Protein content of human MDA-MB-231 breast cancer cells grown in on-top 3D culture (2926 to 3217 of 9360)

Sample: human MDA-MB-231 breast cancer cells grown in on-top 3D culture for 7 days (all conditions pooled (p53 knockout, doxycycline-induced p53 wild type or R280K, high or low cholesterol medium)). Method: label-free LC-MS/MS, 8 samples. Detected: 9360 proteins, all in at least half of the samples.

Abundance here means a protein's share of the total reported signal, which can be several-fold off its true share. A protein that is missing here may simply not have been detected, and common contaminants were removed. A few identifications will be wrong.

PATL1 (Protein PAT1 homolog 1): 37 ppm; DES (Desmin): 37 ppm; ZBTB38 (Zinc finger and BTB domain-containing protein 38): 37 ppm; OSTC (Oligosaccharyltransferase complex subunit OSTC): 37 ppm; PTRHD1 (Putative peptidyl-tRNA hydrolase PTRHD1): 36 ppm; NT5DC1 (5'-nucleotidase domain-containing protein 1): 36 ppm; MRPL2 (Large ribosomal subunit protein uL2m): 36 ppm; HEBP2 (Heme-binding protein 2): 36 ppm.
SNAP23 (Synaptosomal-associated protein 23): 36 ppm; TMEM11 (Transmembrane protein 11, mitochondrial): 36 ppm; PIGU (GPI-anchor transamidase component PIGU): 36 ppm; CASP3 (Caspase-3): 36 ppm; SNX5 (Sorting nexin-5): 36 ppm; AUP1 (Lipid droplet-regulating VLDL assembly factor AUP1): 36 ppm; CENPC (Centromere protein C): 36 ppm; SCAMP4 (Secretory carrier-associated membrane protein 4): 36 ppm.
MAN1A2 (Mannosyl-oligosaccharide 1,2-alpha-mannosidase IB): 36 ppm; NHERF1 (Na(+)/H(+) exchange regulatory cofactor NHE-RF1): 36 ppm; AACS (Acetoacetyl-CoA synthetase): 36 ppm; TMEM263 (Transmembrane protein 263): 36 ppm; CFAP20 (Cilia- and flagella-associated protein 20): 36 ppm; SMARCB1 (SWI/SNF-related matrix-associated actin-dependent regulator of chromatin subfamily B member 1): 36 ppm; FKBP7 (Peptidyl-prolyl cis-trans isomerase FKBP7): 36 ppm; GOLIM4 (Golgi integral membrane protein 4): 36 ppm.
ARPC5L (Actin-related protein 2/3 complex subunit 5-like protein): 36 ppm; ABR (Active breakpoint cluster region-related protein): 36 ppm; MRPL10 (Large ribosomal subunit protein uL10m): 36 ppm; CDC16 (Cell division cycle protein 16 homolog): 36 ppm; MET (Hepatocyte growth factor receptor): 36 ppm; DHRS1 (Dehydrogenase/reductase SDR family member 1): 36 ppm; SLC44A1 (Choline transporter-like protein 1): 36 ppm; TPD52 (Tumor protein D52): 36 ppm.
TMEM209 (Transmembrane protein 209): 36 ppm; PLAUR (Urokinase plasminogen activator surface receptor): 36 ppm; ZNF706 (Zinc finger protein 706): 36 ppm; MVK (Mevalonate kinase): 36 ppm; PYROXD2 (Pyridine nucleotide-disulfide oxidoreductase domain-containing protein 2): 36 ppm; TUBB2A (Tubulin beta-2A chain): 36 ppm; FN3KRP (Ketosamine-3-kinase): 36 ppm; STX8 (Syntaxin-8): 36 ppm.
SEC62 (Translocation protein SEC62): 36 ppm; DPY19L1 (Protein C-mannosyl-transferase DPY19L1): 36 ppm; MSH3 (DNA mismatch repair protein Msh3): 36 ppm; SAP30BP (SAP30-binding protein): 36 ppm; WDFY3 (WD repeat and FYVE domain-containing protein 3): 36 ppm; PHLDB1 (Pleckstrin homology-like domain family B member 1): 36 ppm; EPB41 (Protein 4.1): 36 ppm; KIAA0319L (Dyslexia-associated protein KIAA0319-like protein): 35 ppm.
KCTD14 (BTB/POZ domain-containing protein KCTD14): 35 ppm; YES1 (Tyrosine-protein kinase Yes): 35 ppm; RAB12 (Ras-related protein Rab-12): 35 ppm; GIGYF2 (GRB10-interacting GYF protein 2): 35 ppm; USP34 (Ubiquitin carboxyl-terminal hydrolase 34): 35 ppm; CUTA (Protein CutA): 35 ppm; WARS2 (Tryptophan--tRNA ligase, mitochondrial): 35 ppm; TBK1 (Serine/threonine-protein kinase TBK1): 35 ppm.
PHLDB2 (Pleckstrin homology-like domain family B member 2): 35 ppm; ERGIC3 (Endoplasmic reticulum-Golgi intermediate compartment protein 3): 35 ppm; ALG2 (Alpha-1,3/1,6-mannosyltransferase ALG2): 35 ppm; AGPAT5 (1-acyl-sn-glycerol-3-phosphate acyltransferase epsilon): 35 ppm; GTPBP6 (Putative GTP-binding protein 6): 35 ppm; QTRT2 (Queuine tRNA-ribosyltransferase accessory subunit 2): 35 ppm; NAGK (N-acetyl-D-glucosamine kinase): 35 ppm; VAMP7 (Vesicle-associated membrane protein 7): 35 ppm.
FAM136A (Protein FAM136A): 35 ppm; PBK (Lymphokine-activated killer T-cell-originated protein kinase): 35 ppm; TGFBRAP1 (Transforming growth factor-beta receptor-associated protein 1): 35 ppm; DLG5 (Disks large homolog 5): 35 ppm; MED24 (Mediator of RNA polymerase II transcription subunit 24): 35 ppm; MPDU1 (Mannose-P-dolichol utilization defect 1 protein): 35 ppm; YIF1B (Protein YIF1B): 35 ppm; KRI1 (Protein KRI1 homolog): 35 ppm.
METAP2 (Methionine aminopeptidase 2): 35 ppm; CBFB (Core-binding factor subunit beta): 35 ppm; IFIT5 (Interferon-induced protein with tetratricopeptide repeats 5): 35 ppm; PAAF1 (Proteasomal ATPase-associated factor 1): 35 ppm; BCL9L (B-cell CLL/lymphoma 9-like protein): 35 ppm; ZNF185 (Zinc finger protein 185): 35 ppm; JUP (Junction plakoglobin): 35 ppm; CLDND1 (Claudin domain-containing protein 1): 35 ppm.
RPS6KA1 (Ribosomal protein S6 kinase alpha-1): 35 ppm; WDR82 (WD repeat-containing protein 82): 35 ppm; RBBP5 (Retinoblastoma-binding protein 5): 35 ppm; VPS25 (Vacuolar protein-sorting-associated protein 25): 35 ppm; NEDD4L (E3 ubiquitin-protein ligase NEDD4-like): 35 ppm; GNL3L (Guanine nucleotide-binding protein-like 3-like protein): 35 ppm; ATP6V0A1 (V-type proton ATPase 116 kDa subunit a 1): 35 ppm; SORBS3 (Vinexin): 35 ppm.
RBM5 (RNA-binding protein 5): 35 ppm; CMSS1 (Protein CMSS1): 35 ppm; UBA3 (NEDD8-activating enzyme E1 catalytic subunit): 34 ppm; MAP2K1 (Dual specificity mitogen-activated protein kinase kinase 1): 34 ppm; GLE1 (mRNA export factor GLE1): 34 ppm; TACC1 (Transforming acidic coiled-coil-containing protein 1): 34 ppm; MRI1 (Methylthioribose-1-phosphate isomerase): 34 ppm; CCDC9 (Coiled-coil domain-containing protein 9): 34 ppm.
FECH (Ferrochelatase, mitochondrial): 34 ppm; CHD1 (Chromodomain-helicase-DNA-binding protein 1): 34 ppm; RAE1 (mRNA export factor RAE1): 34 ppm; BRD2 (Bromodomain-containing protein 2): 34 ppm; CBX5 (Chromobox protein homolog 5): 34 ppm; ZNF512 (Zinc finger protein 512): 34 ppm; L2HGDH (L-2-hydroxyglutarate dehydrogenase, mitochondrial): 34 ppm; DHX36 (ATP-dependent DNA/RNA helicase DHX36): 34 ppm.
NSD2 (Histone-lysine N-methyltransferase NSD2): 34 ppm; TVP23B (Golgi apparatus membrane protein TVP23 homolog B): 34 ppm; CDK7 (Cyclin-dependent kinase 7): 34 ppm; BROX (BRO1 domain-containing protein BROX): 34 ppm; GGT5 (Glutathione hydrolase 5 proenzyme): 34 ppm; ATP6V1H (V-type proton ATPase subunit H): 34 ppm; PCCA (Propionyl-CoA carboxylase alpha chain, mitochondrial): 34 ppm; ARMCX3 (Armadillo repeat-containing X-linked protein 3): 34 ppm.
WDR55 (WD repeat-containing protein 55): 34 ppm; LAMA3 (Laminin subunit alpha-3): 34 ppm; DDX31 (ATP-dependent DNA helicase DDX31): 34 ppm; PSPH (Phosphoserine phosphatase): 34 ppm; NOP53 (Ribosome biogenesis protein NOP53): 34 ppm; MAP7D1 (MAP7 domain-containing protein 1): 34 ppm; RNF214 (RING finger protein 214): 34 ppm; CC2D1B (Coiled-coil and C2 domain-containing protein 1B): 34 ppm.
ABCB10 (ATP-binding cassette sub-family B member 10, mitochondrial): 34 ppm; NDUFA7 (NADH dehydrogenase [ubiquinone] 1 alpha subcomplex subunit 7): 34 ppm; VPS33A (Vacuolar protein sorting-associated protein 33A): 34 ppm; NXN (Nucleoredoxin): 34 ppm; DHPS (Deoxyhypusine synthase): 34 ppm; DTD1 (D-aminoacyl-tRNA deacylase 1): 34 ppm; GSTM4 (Glutathione S-transferase Mu 4): 34 ppm; NOP16 (Nucleolar protein 16): 34 ppm.
IL6ST (Interleukin-6 receptor subunit beta): 34 ppm; SKIC8 (Superkiller complex protein 8): 34 ppm; HYI (Putative hydroxypyruvate isomerase): 34 ppm; PTPA (Serine/threonine-protein phosphatase 2A activator): 34 ppm; PRIM2 (DNA primase large subunit): 34 ppm; SYNM (Synemin): 34 ppm; TASOR (Protein TASOR): 34 ppm; CBR3 (Carbonyl reductase [NADPH] 3): 34 ppm.
LIFR (Leukemia inhibitory factor receptor): 34 ppm; BTN2A1 (Butyrophilin subfamily 2 member A1): 34 ppm; RAB22A (Ras-related protein Rab-22A): 34 ppm; SAP18 (Histone deacetylase complex subunit SAP18): 34 ppm; QSOX1 (Sulfhydryl oxidase 1): 34 ppm; MAML1 (Mastermind-like protein 1): 33 ppm; ABT1 (Activator of basal transcription 1): 33 ppm; WDFY1 (WD repeat and FYVE domain-containing protein 1): 33 ppm.
POMGNT1 (Protein O-linked-mannose beta-1,2-N-acetylglucosaminyltransferase 1): 33 ppm; GPHN (Gephyrin): 33 ppm; PRPF38B (Pre-mRNA-splicing factor 38B): 33 ppm; DNM1 (Dynamin-1): 33 ppm; RUFY2 (RUN and FYVE domain-containing protein 2): 33 ppm; CCDC50 (Coiled-coil domain-containing protein 50): 33 ppm; DDX55 (ATP-dependent RNA helicase DDX55): 33 ppm; ARMT1 (Damage-control phosphatase ARMT1): 33 ppm.
B4GALT1 (Beta-1,4-galactosyltransferase 1): 33 ppm; MLH1 (DNA mismatch repair protein Mlh1): 33 ppm; TBC1D2 (TBC1 domain family member 2A): 33 ppm; TFAP2C (Transcription factor AP-2 gamma): 33 ppm; CNOT3 (CCR4-NOT transcription complex subunit 3): 33 ppm; PTPN2 (Tyrosine-protein phosphatase non-receptor type 2): 33 ppm; RICTOR (Rapamycin-insensitive companion of mTOR): 33 ppm; PHAX (Phosphorylated adapter RNA export protein): 33 ppm.
NDUFB6 (NADH dehydrogenase [ubiquinone] 1 beta subcomplex subunit 6): 33 ppm; EMC4 (ER membrane protein complex subunit 4): 33 ppm; CALB2 (Calretinin): 33 ppm; EML3 (Echinoderm microtubule-associated protein-like 3): 33 ppm; MRPS25 (Small ribosomal subunit protein mS25): 33 ppm; LIG1 (DNA ligase 1): 33 ppm; VPS29 (Vacuolar protein sorting-associated protein 29): 33 ppm; MPZL1 (Myelin protein zero-like protein 1): 33 ppm.
PIP4K2A (Phosphatidylinositol 5-phosphate 4-kinase type-2 alpha): 33 ppm; GALNT12 (Polypeptide N-acetylgalactosaminyltransferase 12): 33 ppm; VPS28 (Vacuolar protein sorting-associated protein 28 homolog): 33 ppm; BPNT2 (Golgi-resident adenosine 3',5'-bisphosphate 3'-phosphatase): 33 ppm; CEP55 (Centrosomal protein of 55 kDa): 33 ppm; TBC1D2B (TBC1 domain family member 2B): 33 ppm; NDUFB1 (NADH dehydrogenase [ubiquinone] 1 beta subcomplex subunit 1): 33 ppm; NT5C (5'(3')-deoxyribonucleotidase, cytosolic type): 33 ppm.
KLC4 (Kinesin light chain 4): 33 ppm; MPI (Mannose-6-phosphate isomerase): 33 ppm; RSRC2 (Arginine/serine-rich coiled-coil protein 2): 33 ppm; ECSIT (Evolutionarily conserved signaling intermediate in Toll pathway, mitochondrial): 33 ppm; OXCT1 (Succinyl-CoA:3-ketoacid coenzyme A transferase 1, mitochondrial): 33 ppm; DCUN1D5 (DCN1-like protein 5): 33 ppm; RING1 (E3 ubiquitin-protein ligase RING1): 33 ppm; PNO1 (RNA-binding protein PNO1): 32 ppm.
XRN1 (5'-3' exoribonuclease 1): 32 ppm; EP400 (E1A-binding protein p400): 32 ppm; RNF149 (E3 ubiquitin-protein ligase RNF149): 32 ppm; KIDINS220 (Kinase D-interacting substrate of 220 kDa): 32 ppm; COASY (Bifunctional coenzyme A synthase): 32 ppm; TOR1A (Torsin-1A): 32 ppm; ZNF529 (Zinc finger protein 529): 32 ppm; KDSR (3-ketodihydrosphingosine reductase): 32 ppm.
GRAMD2B (GRAM domain-containing protein 2B): 32 ppm; SIGMAR1 (Sigma non-opioid intracellular receptor 1): 32 ppm; DDX52 (Probable ATP-dependent RNA helicase DDX52): 32 ppm; PRORP (Mitochondrial ribonuclease P catalytic subunit): 32 ppm; ARF5 (ADP-ribosylation factor 5): 32 ppm; ISOC1 (Isochorismatase domain-containing protein 1): 32 ppm; WFS1 (Wolframin): 32 ppm; CCDC127 (Coiled-coil domain-containing protein 127): 32 ppm.
HBS1L (HBS1-like protein): 32 ppm; NFXL1 (NF-X1-type zinc finger protein NFXL1): 32 ppm; BCCIP (BRCA2 and CDKN1A-interacting protein): 32 ppm; YJU2 (Splicing factor YJU2): 32 ppm; CTPS2 (CTP synthase 2): 32 ppm; LUC7L (Putative RNA-binding protein Luc7-like 1): 32 ppm; SEC11A (Signal peptidase complex catalytic subunit SEC11A): 32 ppm; RREB1 (Ras-responsive element-binding protein 1): 32 ppm.
MOB1B (MOB kinase activator 1B): 32 ppm; RAMAC (RNA guanine-N7 methyltransferase activating subunit): 32 ppm; USP19 (Ubiquitin carboxyl-terminal hydrolase 19): 32 ppm; ADPGK (ADP-dependent glucokinase): 32 ppm; RPS6KA4 (Ribosomal protein S6 kinase alpha-4): 32 ppm; DPF2 (Zinc finger protein ubi-d4): 32 ppm; MARCHF5 (E3 ubiquitin-protein ligase MARCHF5): 32 ppm; PRRC1 (Protein PRRC1): 32 ppm.
MRM3 (rRNA methyltransferase 3, mitochondrial): 32 ppm; TBC1D23 (TBC1 domain family member 23): 32 ppm; FASTKD2 (FAST kinase domain-containing protein 2, mitochondrial): 32 ppm; PTPN14 (Tyrosine-protein phosphatase non-receptor type 14): 32 ppm; SLC12A2 (Solute carrier family 12 member 2): 32 ppm; PRPSAP2 (Phosphoribosyl pyrophosphate synthase-associated protein 2): 32 ppm; NGLY1 (Peptide-N(4)-(N-acetyl-beta-glucosaminyl)asparagine amidase): 32 ppm; TYK2 (Non-receptor tyrosine-protein kinase TYK2): 32 ppm.
ZC3H18 (Zinc finger CCCH domain-containing protein 18): 31 ppm; MTFP1 (Mitochondrial fission process protein 1): 31 ppm; LAMB3 (Laminin subunit beta-3): 31 ppm; SDCBP (Syntenin-1): 31 ppm; XPO4 (Exportin-4): 31 ppm; GOLPH3 (Golgi phosphoprotein 3): 31 ppm; GFPT2 (Glutamine--fructose-6-phosphate aminotransferase [isomerizing] 2): 31 ppm; SRBD1 (S1 RNA-binding domain-containing protein 1): 31 ppm.
SHMT1 (Serine hydroxymethyltransferase, cytosolic): 31 ppm; UBE2C (Ubiquitin-conjugating enzyme E2 C): 31 ppm; ARMC1 (Armadillo repeat-containing protein 1): 31 ppm; CCS (Copper chaperone for superoxide dismutase): 31 ppm; GALNT4 (Polypeptide N-acetylgalactosaminyltransferase 4): 31 ppm; ITSN2 (Intersectin-2): 31 ppm; PARD3 (Partitioning defective 3 homolog): 31 ppm; HSPA13 (Heat shock 70 kDa protein 13): 31 ppm.
BCKDHB (2-oxoisovalerate dehydrogenase subunit beta, mitochondrial): 31 ppm; DDRGK1 (DDRGK domain-containing protein 1): 31 ppm; CHD2 (Chromodomain-helicase-DNA-binding protein 2): 31 ppm; PELP1 (Proline-, glutamic acid- and leucine-rich protein 1): 31 ppm; SLC17A5 (Sialin): 31 ppm; CHORDC1 (Cysteine and histidine-rich domain-containing protein 1): 31 ppm; EMC8 (ER membrane protein complex subunit 8): 31 ppm; SMC6 (Structural maintenance of chromosomes protein 6): 31 ppm.
MECR (Enoyl-[acyl-carrier-protein] reductase, mitochondrial): 31 ppm; PRR12 (Proline-rich protein 12): 31 ppm; ENAH (Protein enabled homolog): 31 ppm; BBX (HMG box transcription factor BBX): 31 ppm; NMT2 (Glycylpeptide N-tetradecanoyltransferase 2): 31 ppm; GALT (Galactose-1-phosphate uridylyltransferase): 31 ppm; ARHGEF28 (Rho guanine nucleotide exchange factor 28): 31 ppm; GPX3 (Glutathione peroxidase 3): 31 ppm.
GBP1 (Guanylate-binding protein 1): 31 ppm; YBX3 (Y-box-binding protein 3): 31 ppm; KIF22 (Kinesin-like protein KIF22): 31 ppm; MED12 (Mediator of RNA polymerase II transcription subunit 12): 31 ppm; TMEM230 (Transmembrane protein 230): 31 ppm; ACOX1 (Peroxisomal acyl-coenzyme A oxidase 1): 31 ppm; MAPK13 (Mitogen-activated protein kinase 13): 31 ppm; PAK4 (Serine/threonine-protein kinase PAK 4): 31 ppm.
TTC9C (Tetratricopeptide repeat protein 9C): 31 ppm; EFR3A (Protein EFR3 homolog A): 31 ppm; STX3 (Syntaxin-3): 31 ppm; EXD2 (Exonuclease 3'-5' domain-containing protein 2): 31 ppm; BCAP29 (B-cell receptor-associated protein 29): 31 ppm; TRAPPC3 (Trafficking protein particle complex subunit 3): 31 ppm; RHBDF2 (Inactive rhomboid protein 2): 31 ppm; TRMT2A (tRNA (uracil-5-)-methyltransferase homolog A): 31 ppm.
MRPS6 (Small ribosomal subunit protein bS6m): 31 ppm; AP3M1 (AP-3 complex subunit mu-1): 31 ppm; MAP2 (Microtubule-associated protein 2): 31 ppm; AAMDC (Mth938 domain-containing protein): 31 ppm; DCAF1 (DDB1- and CUL4-associated factor 1): 31 ppm; TMEM65 (Transmembrane protein 65): 31 ppm; HGH1 (Protein HGH1 homolog): 31 ppm; MRPS16 (Small ribosomal subunit protein bS16m): 31 ppm.
EIF2D (Eukaryotic translation initiation factor 2D): 31 ppm; ORC4 (Origin recognition complex subunit 4): 31 ppm; CTSS (Cathepsin S): 31 ppm; DFFA (DNA fragmentation factor subunit alpha): 31 ppm; MPG (DNA-3-methyladenine glycosylase): 31 ppm; NFKB1 (Nuclear factor NF-kappa-B p105 subunit): 31 ppm; TCF20 (Transcription factor 20): 31 ppm; ATG9A (Autophagy-related protein 9A): 31 ppm.
PPP2R1B (Serine/threonine-protein phosphatase 2A 65 kDa regulatory subunit A beta isoform): 31 ppm; ABLIM1 (Actin-binding LIM protein 1): 31 ppm; PELO (Protein pelota homolog): 31 ppm; LTV1 (Protein LTV1 homolog): 30 ppm.